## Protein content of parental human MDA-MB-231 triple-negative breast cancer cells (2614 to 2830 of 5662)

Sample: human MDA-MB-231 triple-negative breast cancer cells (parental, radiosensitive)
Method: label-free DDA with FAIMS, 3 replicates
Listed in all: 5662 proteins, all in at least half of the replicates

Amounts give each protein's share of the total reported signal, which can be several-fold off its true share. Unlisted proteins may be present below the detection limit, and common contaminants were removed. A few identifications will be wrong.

| gene name | accession | protein | share (ppm) |
| --- | --- | --- | --- |
| NUF2 | Q9BZD4 | Kinetochore protein Nuf2 | 23 |
| SPAG5 | Q96R06 | Sperm-associated antigen 5 | 23 |
| CADM4 | Q8NFZ8 | Cell adhesion molecule 4 | 23 |
| TMEM214 | Q6NUQ4 | Transmembrane protein 214 | 23 |
| IRGQ | Q8WZA9 | Immunity-related GTPase family Q protein | 23 |
| KRI1 | Q8N9T8 | Protein KRI1 homolog | 23 |
| XAB2 | Q9HCS7 | Pre-mRNA-splicing factor SYF1 | 23 |
| ANO10 | Q9NW15 | Anoctamin-10 | 23 |
| SLC7A11 | Q9UPY5 | Cystine/glutamate transporter | 23 |
| NEK9 | Q8TD19 | Serine/threonine-protein kinase Nek9 | 23 |
| BCL9L | Q86UU0 | B-cell CLL/lymphoma 9-like protein | 23 |
| MED1 | Q15648 | Mediator of RNA polymerase II transcription subunit 1 | 23 |
| CCDC22 | O60826 | Coiled-coil domain-containing protein 22 | 23 |
| GCFC2 | P16383 | Intron Large complex component GCFC2 | 23 |
| QSER1 | Q2KHR3 | Glutamine and serine-rich protein 1 | 23 |
| ADPGK | Q9BRR6 | ADP-dependent glucokinase | 23 |
| PNPO | Q9NVS9 | Pyridoxine-5'-phosphate oxidase | 23 |
| FCHO2 | Q0JRZ9 | F-BAR domain only protein 2 | 23 |
| MIX23 | Q4VC31 | Protein MIX23 | 23 |
| ELOA | Q14241 | Elongin-A | 23 |
| ETHE1 | O95571 | Persulfide dioxygenase ETHE1, mitochondrial | 23 |
| TBC1D23 | Q9NUY8 | TBC1 domain family member 23 | 23 |
| CIT | O14578 | Citron Rho-interacting kinase | 23 |
| SMARCB1 | Q12824 | SWI/SNF-related matrix-associated actin-dependent regulator of chromatin subfamily B member 1 | 23 |
| UBL4A | P11441 | Ubiquitin-like protein 4A | 23 |
| RMDN3 | Q96TC7 | Regulator of microtubule dynamics protein 3 | 23 |
| TMEM97 | Q5BJF2 | Sigma intracellular receptor 2 | 23 |
| MVK | Q03426 | Mevalonate kinase | 23 |
| COX5A | P20674 | Cytochrome c oxidase subunit 5A, mitochondrial | 23 |
| PCYOX1 | Q9UHG3 | Prenylcysteine oxidase 1 | 23 |
| KATNA1 | O75449 | Katanin p60 ATPase-containing subunit A1 | 23 |
| MAN2A1 | Q16706 | Alpha-mannosidase 2 | 23 |
| RPS27L | Q71UM5 | Ribosomal protein eS27-like | 23 |
| AGL | P35573 | Glycogen debranching enzyme | 23 |
| WDR18 | Q9BV38 | WD repeat-containing protein 18 | 23 |
| PARN | O95453 | Poly(A)-specific ribonuclease PARN | 23 |
| RIPK1 | Q13546 | Receptor-interacting serine/threonine-protein kinase 1 | 23 |
| NUDT19 | A8MXV4 | Acyl-coenzyme A diphosphatase NUDT19 | 22 |
| CDC16 | Q13042 | Cell division cycle protein 16 homolog | 22 |
| VPS25 | Q9BRG1 | Vacuolar protein-sorting-associated protein 25 | 22 |
| MMGT1 | Q8N4V1 | ER membrane protein complex subunit 5 | 22 |
| SFXN3 | Q9BWM7 | Sideroflexin-3 | 22 |
| GNA13 | Q14344 | Guanine nucleotide-binding protein subunit alpha-13 | 22 |
| ARL6IP5 | O75915 | PRA1 family protein 3 | 22 |
| MOCOS | Q96EN8 | Molybdenum cofactor sulfurase | 22 |
| TUBB2A | Q13885 | Tubulin beta-2A chain | 22 |
| MVP | Q14764 | Major vault protein | 22 |
| NSRP1 | Q9H0G5 | Nuclear speckle splicing regulatory protein 1 | 22 |
| CCNH | P51946 | Cyclin-H | 22 |
| MTRR | Q9UBK8 | Methionine synthase reductase | 22 |
| BIRC6 | Q9NR09 | Dual E2 ubiquitin-conjugating enzyme/E3 ubiquitin-protein ligase BIRC6 | 22 |
| BCAP29 | Q9UHQ4 | B-cell receptor-associated protein 29 | 22 |
| NIP7 | Q9Y221 | 60S ribosome subunit biogenesis protein NIP7 homolog | 22 |
| OSTC | Q9NRP0 | Oligosaccharyltransferase complex subunit OSTC | 22 |
| DLGAP4 | Q9Y2H0 | Disks large-associated protein 4 | 22 |
| ACOX1 | Q15067 | Peroxisomal acyl-coenzyme A oxidase 1 | 22 |
| ETS1 | P14921 | Protein C-ets-1 | 22 |
| MLF2 | Q15773 | Myeloid leukemia factor 2 | 22 |
| TERF2 | Q15554 | Telomeric repeat-binding factor 2 | 22 |
| ASCC1 | Q8N9N2 | Activating signal cointegrator 1 complex subunit 1 | 22 |
| MAPK8 | P45983 | Mitogen-activated protein kinase 8 | 22 |
| PPWD1 | Q96BP3 | Peptidylprolyl isomerase domain and WD repeat-containing protein 1 | 22 |
| NME7 | Q9Y5B8 | Nucleoside diphosphate kinase homolog 7 | 22 |
| LMCD1 | Q9NZU5 | LIM and cysteine-rich domains protein 1 | 22 |
| ORC4 | O43929 | Origin recognition complex subunit 4 | 22 |
| PPFIA1 | Q13136 | Liprin-alpha-1 | 22 |
| LACTB | P83111 | Serine beta-lactamase-like protein LACTB, mitochondrial | 22 |
| SLC37A4 | O43826 | Glucose-6-phosphate exchanger SLC37A4 | 22 |
| ABR | Q12979 | Active breakpoint cluster region-related protein | 22 |
| POLR2H | P52434 | DNA-directed RNA polymerases I, II, and III subunit RPABC3 | 22 |
| PTPN14 | Q15678 | Tyrosine-protein phosphatase non-receptor type 14 | 22 |
| CISD1 | Q9NZ45 | CDGSH iron-sulfur domain-containing protein 1 | 22 |
| NDUFA8 | P51970 | NADH dehydrogenase [ubiquinone] 1 alpha subcomplex subunit 8 | 22 |
| NDUFB9 | Q9Y6M9 | NADH dehydrogenase [ubiquinone] 1 beta subcomplex subunit 9 | 22 |
| MRPL24 | Q96A35 | Large ribosomal subunit protein uL24m | 22 |
| AMPH | P49418 | Amphiphysin | 22 |
| CRIPT | Q9P021 | Cysteine-rich PDZ-binding protein | 22 |
| DNAJC2 | Q99543 | DnaJ homolog subfamily C member 2 | 22 |
| NUDT4 | Q9NZJ9 | Diphosphoinositol polyphosphate phosphohydrolase 2 | 22 |
| CUX1 | P39880 | Homeobox protein cut-like 1 | 22 |
| VCPIP1 | Q96JH7 | Deubiquitinating protein VCPIP1 | 22 |
| CMC2 | Q9NRP2 | COX assembly mitochondrial protein 2 homolog | 22 |
| QTRT1 | Q9BXR0 | Queuine tRNA-ribosyltransferase catalytic subunit 1 | 22 |
| SH3BP4 | Q9P0V3 | SH3 domain-binding protein 4 | 22 |
| NBN | O60934 | Nibrin | 22 |
| RFC1 | P35251 | Replication factor C subunit 1 | 22 |
| CDC23 | Q9UJX2 | Cell division cycle protein 23 homolog | 22 |
| ORC2 | Q13416 | Origin recognition complex subunit 2 | 22 |
| AP3S1 | Q92572 | AP-3 complex subunit sigma-1 | 22 |
| PEX14 | O75381 | Peroxisomal membrane protein PEX14 | 22 |
| GNB4 | Q9HAV0 | Guanine nucleotide-binding protein subunit beta-4 | 22 |
| STX12 | Q86Y82 | Syntaxin-12 | 22 |
| KCMF1 | Q9P0J7 | E3 ubiquitin-protein ligase KCMF1 | 22 |
| HSPA13 | P48723 | Heat shock 70 kDa protein 13 | 22 |
| THUMPD3 | Q9BV44 | tRNA (guanine(6)-N(2))-methyltransferase THUMP3 | 21 |
| DNAJC10 | Q8IXB1 | DnaJ homolog subfamily C member 10 | 21 |
| SNX27 | Q96L92 | Sorting nexin-27 | 21 |
| TP53I3 | Q53FA7 | Quinone oxidoreductase PIG3 | 21 |
| RBBP5 | Q15291 | Retinoblastoma-binding protein 5 | 21 |
| TKFC | Q3LXA3 | Triokinase/FMN cyclase | 21 |
| FRG1 | Q14331 | Protein FRG1 | 21 |
| COPS7B | Q9H9Q2 | COP9 signalosome complex subunit 7b | 21 |
| KDM3B | Q7LBC6 | Lysine-specific demethylase 3B | 21 |
| TIMM29 | Q9BSF4 | Mitochondrial import inner membrane translocase subunit Tim29 | 21 |
| GPRC5A | Q8NFJ5 | Retinoic acid-induced protein 3 | 21 |
| NDUFB5 | O43674 | NADH dehydrogenase [ubiquinone] 1 beta subcomplex subunit 5, mitochondrial | 21 |
| ABCC1 | P33527 | Multidrug resistance-associated protein 1 | 21 |
| CDK4 | P11802 | Cyclin-dependent kinase 4 | 21 |
| ENY2 | Q9NPA8 | Transcription and mRNA export factor ENY2 | 21 |
| NDUFA6 | P56556 | NADH dehydrogenase [ubiquinone] 1 alpha subcomplex subunit 6 | 21 |
| CEP85 | Q6P2H3 | Centrosomal protein of 85 kDa | 21 |
| BDH1 | Q02338 | D-beta-hydroxybutyrate dehydrogenase, mitochondrial | 21 |
| NUP43 | Q8NFH3 | Nucleoporin Nup43 | 21 |
| AACS | Q86V21 | Acetoacetyl-CoA synthetase | 21 |
| CD59 | P13987 | CD59 glycoprotein | 21 |
| DHODH | Q02127 | Dihydroorotate dehydrogenase (quinone), mitochondrial | 21 |
| NDUFS6 | O75380 | NADH dehydrogenase [ubiquinone] iron-sulfur protein 6, mitochondrial | 21 |
| L3HYPDH | Q96EM0 | Trans-3-hydroxy-L-proline dehydratase | 21 |
| DUS3L | Q96G46 | tRNA-dihydrouridine(47) synthase [NAD(P)(+)]-like | 21 |
| TRAFD1 | O14545 | TRAF-type zinc finger domain-containing protein 1 | 21 |
| RPRD2 | Q5VT52 | Regulation of nuclear pre-mRNA domain-containing protein 2 | 21 |
| NDUFS5 | O43920 | NADH dehydrogenase [ubiquinone] iron-sulfur protein 5 | 21 |
| CRYBG1 | Q9Y4K1 | Beta/gamma crystallin domain-containing protein 1 | 21 |
| SUZ12 | Q15022 | Polycomb protein SUZ12 | 21 |
| NDUFS4 | O43181 | NADH dehydrogenase [ubiquinone] iron-sulfur protein 4, mitochondrial | 21 |
| PTP4A2 | Q12974 | Protein tyrosine phosphatase type IVA 2 | 21 |
| CFAP298 | P57076 | Cilia- and flagella-associated protein 298 | 21 |
| WASL | O00401 | Actin nucleation-promoting factor WASL | 21 |
| SPRYD4 | Q8WW59 | SPRY domain-containing protein 4 | 21 |
| RAB23 | Q9ULC3 | Ras-related protein Rab-23 | 21 |
| TCEAL3 | Q969E4 | Transcription elongation factor A protein-like 3 | 21 |
| CCNK | O75909 | Cyclin-K | 21 |
| HAGH | Q16775 | Hydroxyacylglutathione hydrolase, mitochondrial | 21 |
| WBP4 | O75554 | WW domain-binding protein 4 | 21 |
| RAMAC | Q9BTL3 | RNA guanine-N7 methyltransferase activating subunit | 21 |
| ZFP91 | Q96JP5 | E3 ubiquitin-protein ligase ZFP91 | 21 |
| TTC9C | Q8N5M4 | Tetratricopeptide repeat protein 9C | 21 |
| PAFAH1B2 | P68402 | Platelet-activating factor acetylhydrolase IB subunit alpha2 | 21 |
| NIFK | Q9BYG3 | MKI67 FHA domain-interacting nucleolar phosphoprotein | 21 |
| GABPA | Q06546 | GA-binding protein alpha chain | 21 |
| FECH | P22830 | Ferrochelatase, mitochondrial | 21 |
| ARIH2 | O95376 | E3 ubiquitin-protein ligase ARIH2 | 21 |
| SFSWAP | Q12872 | Splicing factor, suppressor of white-apricot homolog | 21 |
| ARK2N | Q96B23 | Protein ARK2N | 21 |
| HMCES | Q96FZ2 | Abasic site processing protein HMCES | 21 |
| DERA | Q9Y315 | Deoxyribose-phosphate aldolase | 20 |
| MAIP1 | Q8WWC4 | m-AAA protease-interacting protein 1, mitochondrial | 20 |
| INTS13 | Q9NVM9 | Integrator complex subunit 13 | 20 |
| SKIC8 | Q9GZS3 | Superkiller complex protein 8 | 20 |
| MID1 | O15344 | E3 ubiquitin-protein ligase Midline-1 | 20 |
| NT5C | Q8TCD5 | 5'(3')-deoxyribonucleotidase, cytosolic type | 20 |
| MON2 | Q7Z3U7 | Protein MON2 homolog | 20 |
| CTCF | P49711 | Transcriptional repressor CTCF | 20 |
| SCML2 | Q9UQR0 | Sex comb on midleg-like protein 2 | 20 |
| ADI1 | Q9BV57 | Acireductone dioxygenase | 20 |
| POGZ | Q7Z3K3 | Pogo transposable element with ZNF domain | 20 |
| STRN3 | Q13033 | Striatin-3 | 20 |
| SEPTIN10 | Q9P0V9 | Septin-10 | 20 |
| MKRN2 | Q9H000 | E3 ubiquitin-protein ligase makorin-2 | 20 |
| LYRM7 | Q5U5X0 | Complex III assembly factor LYRM7 | 20 |
| DFFA | O00273 | DNA fragmentation factor subunit alpha | 20 |
| XPO4 | Q9C0E2 | Exportin-4 | 20 |
| KIN | O60870 | DNA/RNA-binding protein KIN17 | 20 |
| ANKRD28 | O15084 | Serine/threonine-protein phosphatase 6 regulatory ankyrin repeat subunit A | 20 |
| ATP5MF | P56134 | ATP synthase F(0) complex subunit f, mitochondrial | 20 |
| FLYWCH2 | Q96CP2 | FLYWCH family member 2 | 20 |
| RALB | P11234 | Ras-related protein Ral-B | 20 |
| NOP10 | Q9NPE3 | H/ACA ribonucleoprotein complex subunit 3 | 20 |
| MRPL53 | Q96EL3 | Large ribosomal subunit protein mL53 | 20 |
| TONSL | Q96HA7 | Tonsoku-like protein | 20 |
| KIFC1 | Q9BW19 | Kinesin-like protein KIFC1 | 20 |
| NMI | Q13287 | N-myc-interactor | 20 |
| TPM1 | P09493 | Tropomyosin alpha-1 chain | 20 |
| NFKB2 | Q00653 | Nuclear factor NF-kappa-B p100 subunit | 20 |
| SLC27A4 | Q6P1M0 | Long-chain fatty acid transport protein 4 | 20 |
| MTOR | P42345 | Serine/threonine-protein kinase mTOR | 20 |
| TMEM38B | Q9NVV0 | Trimeric intracellular cation channel type B | 20 |
| GOLGB1 | Q14789 | Golgin subfamily B member 1 | 20 |
| GYS1 | P13807 | Glycogen [starch] synthase, muscle | 20 |
| ZFPL1 | O95159 | Zinc finger protein-like 1 | 20 |
| PARD3 | Q8TEW0 | Partitioning defective 3 homolog | 20 |
| SNAP29 | O95721 | Synaptosomal-associated protein 29 | 20 |
| GTF2A2 | P52657 | Transcription initiation factor IIA subunit 2 | 20 |
| BUD23 | O43709 | 18S rRNA (guanine-N(7))-methyltransferase | 20 |
| DOCK7 | Q96N67 | Dedicator of cytokinesis protein 7 | 20 |
| CDK9 | P50750 | Cyclin-dependent kinase 9 | 20 |
| ANKFY1 | Q9P2R3 | Rabankyrin-5 | 20 |
| METTL2B | Q6P1Q9 | tRNA N(3)-cytidine methyltransferase METTL2B | 20 |
| CLSPN | Q9HAW4 | Claspin | 20 |
| CHTF18 | Q8WVB6 | Chromosome transmission fidelity protein 18 homolog | 20 |
| PPP2R5C | Q13362 | Serine/threonine-protein phosphatase 2A 56 kDa regulatory subunit gamma isoform | 20 |
| NIF3L1 | Q9GZT8 | NIF3-like protein 1 | 20 |
| YJU2 | Q9BW85 | Splicing factor YJU2 | 20 |
| PSMB10 | P40306 | Proteasome subunit beta type-10 | 20 |
| BIN3 | Q9NQY0 | Bridging integrator 3 | 20 |
| PLD3 | Q8IV08 | 5'-3' exonuclease PLD3 | 20 |
| SEC24D | O94855 | Protein transport protein Sec24D | 20 |
| NSD2 | O96028 | Histone-lysine N-methyltransferase NSD2 | 20 |
| ELOB | Q15370 | Elongin-B | 20 |
| AP2A2 | O94973 | AP-2 complex subunit alpha-2 | 20 |
| SURF2 | Q15527 | Surfeit locus protein 2 | 20 |
| HSF1 | Q00613 | Heat shock factor protein 1 | 20 |
| THADA | Q6YHU6 | tRNA (32-2'-O)-methyltransferase regulator THADA | 20 |
| UFC1 | Q9Y3C8 | Ubiquitin-fold modifier-conjugating enzyme 1 | 20 |
| CTTNBP2NL | Q9P2B4 | CTTNBP2 N-terminal-like protein | 20 |
| C11orf54 | Q9H0W9 | Ester hydrolase C11orf54 | 20 |
| SLC25A15 | Q9Y619 | Mitochondrial ornithine transporter 1 | 20 |
| AKT2 | P31751 | RAC-beta serine/threonine-protein kinase | 20 |
| CCDC9 | Q9Y3X0 | Coiled-coil domain-containing protein 9 | 20 |
| RBFOX2 | O43251 | RNA binding protein fox-1 homolog 2 | 20 |
| MRPL21 | Q7Z2W9 | Large ribosomal subunit protein bL21m | 20 |
| RNPS1 | Q15287 | RNA-binding protein with serine-rich domain 1 | 20 |
| FKBP11 | Q9NYL4 | Peptidyl-prolyl cis-trans isomerase FKBP11 | 20 |
| TOR1A | O14656 | Torsin-1A | 20 |
| NCK1 | P16333 | SH2/SH3 adapter protein NCK1 | 20 |
| FAM111B | Q6SJ93 | Serine protease FAM111B | 20 |
| DNAJC13 | O75165 | DnaJ homolog subfamily C member 13 | 20 |